# mrp-4 (Multidrug resistance-associated protein 1) in Caenorhabditis elegans

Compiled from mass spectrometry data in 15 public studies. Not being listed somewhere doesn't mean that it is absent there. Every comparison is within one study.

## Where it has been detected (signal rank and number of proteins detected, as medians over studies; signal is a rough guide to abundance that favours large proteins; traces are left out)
- whole animal: no. 1700 of 5500 (2 studies, 1500 to 1900)
- embryo: no. 1200 of 1900 (1 study)
- young adult: no. 2100 of 5400 (1 study)
- larva: no. 1700 of 3300 (1 study)
- whole body: no. 2200 of 5100 (3 studies, 840 to 3400)
- intestine: no. 1500 of 2100 (1 study)
- whole organism: no. 2900 of 4800 (4 studies, 970 to 3300)

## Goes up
- whole daf-2(e1370) mutant Caenorhabditis elegans larvae | L3 larvae (exiting dauer) vs dauer larvae | 3.4× (n=3)
- soluble fraction of lysate from non-synchronized hsp-17 deletion Caenorhabditis elegans heated at 37 °C | added Hsp17 vs no added chaperone | 2.4× (n=4)

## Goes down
- whole L1 larvae of Caenorhabditis elegans (wild type N2) | UV-B (60 mJ/cm2, 6 h) vs mock treatment | 1.7× (n=5)
- whole L1 larvae of Caenorhabditis elegans lin-52(n771) mutants | UV-B (60 mJ/cm2, 6 h) vs mock treatment | 1.5× (n=5)

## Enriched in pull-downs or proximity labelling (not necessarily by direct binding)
- antiserum co-immunoprecipitations from lysate of mixed-stage Caenorhabditis elegans worms | Sip1 pull-down vs pre-immune serum control, at 20 °C | quantified only in Sip1 20 °C (n=3)

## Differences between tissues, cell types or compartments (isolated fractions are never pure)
- Caenorhabditis elegans | gonad vs intestine, single-worm tissue | 4× lower (n=6)
- Caenorhabditis elegans | gonad vs intestine, tissue pooled from five worms | 9.3× lower (n=4)